# PER17 – Peroxidase 17 in Arabidopsis thaliana

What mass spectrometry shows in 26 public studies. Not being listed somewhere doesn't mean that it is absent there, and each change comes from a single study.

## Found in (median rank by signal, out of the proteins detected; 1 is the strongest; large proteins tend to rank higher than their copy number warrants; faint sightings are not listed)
- cultured cells; #880 of 3500 (3 studies, 360 to 1100)
- seed; #1700 of 7800 (1 study)
- dry seed; #1300 of 2800 (1 study)
- root; #2000 of 6600 (5 studies, 1300 to 3600)
- leaf; #1500 of 3300 (2 studies, 1300 to 1700)
- seedling; #2400 of 5800 (7 studies, 1700 to 3200)
- whole plant; #2300 of 4900 (3 studies, 2100 to 2700)
- cell suspension culture; #2500 of 4800 (1 study)
- shoot; #2900 of 6000 (3 studies, 1700 to 3700)

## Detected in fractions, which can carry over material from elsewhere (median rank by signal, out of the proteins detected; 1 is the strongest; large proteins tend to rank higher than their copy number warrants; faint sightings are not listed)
- leaf apoplast, apoplastic fluid (Arabidopsis thaliana with Albugo laibachii); #570 of 2000 (1 study)
- hypocotyl, cytosol; #800 of 2900 (1 study)
- seed, monosomes; #1900 of 6300 (1 study)

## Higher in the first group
- Arabidopsis thaliana Col-0 plants | carbon starvation vs control with carbon | 2.1-fold (n=4)
- Arabidopsis thaliana plants | nitrogen starvation vs control with nitrogen, in atg7 knockout | 1.7-fold (n=4)
- Arabidopsis thaliana plants | nitrogen starvation vs control with nitrogen, in atg8 nine-gene mutant | 2.1-fold (n=4)

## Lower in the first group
- Arabidopsis thaliana suspension cell cultures | phosphate vs phosphate-starved | 1.9-fold (n=4)
- Arabidopsis thaliana suspension cell cultures | phosphite vs phosphate-starved | 2.2-fold (n=4)
- seeds of Arabidopsis thaliana accession Cvi-0 vs seeds of Arabidopsis thaliana accession Col-0 | Cvi-0 vs Col-0, imbibed seeds, monosomal fraction | 3.1-fold (n=3)